Heat shock protein family A (Hsp70) member 2 (HSPA2), Oryctolagus cuniculus

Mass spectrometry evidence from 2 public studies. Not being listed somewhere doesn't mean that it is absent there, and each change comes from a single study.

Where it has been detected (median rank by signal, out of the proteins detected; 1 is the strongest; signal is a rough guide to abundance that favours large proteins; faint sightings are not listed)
- seminal plasma: no. 180 of 460 (1 study)
- heart left ventricle: no. 840 of 4300 (1 study)

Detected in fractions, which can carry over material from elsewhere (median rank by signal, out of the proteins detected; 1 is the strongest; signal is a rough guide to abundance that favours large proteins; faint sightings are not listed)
- sperm, membranes: no. 100 of 680 (1 study)